# RHTO_01591, Integral membrane protein, DUF1295 family protein, Rhodotorula toruloides

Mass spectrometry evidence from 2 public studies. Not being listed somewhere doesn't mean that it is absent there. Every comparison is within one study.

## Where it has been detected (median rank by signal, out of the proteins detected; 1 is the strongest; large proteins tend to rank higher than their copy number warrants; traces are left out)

- cultured cells — rank 870 of 3100 (1 study)

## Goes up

- xylose vs glucose as sole carbon source [Rhodotorula toruloides CBS 14 cells grown in batch bioreactor cultures under nitrogen limitation]: 1.6x (n=3)

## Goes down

- 120 h stationary phase vs 48 h exponential phase [Rhodotorula toruloides cells grown on xylose in batch bioreactors]: 2.5x (n=3)